# Xenopus tropicalis puf60 (Poly(U) binding splicing factor 60KDa)

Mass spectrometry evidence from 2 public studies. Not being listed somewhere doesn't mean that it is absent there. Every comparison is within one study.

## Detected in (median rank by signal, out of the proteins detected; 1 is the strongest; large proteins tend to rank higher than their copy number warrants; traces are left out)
embryo — rank 990 of 1900 (1 study)
toe tip — rank 1100 of 2300 (1 study)
toe tip with claw — rank 1500 of 2100 (1 study)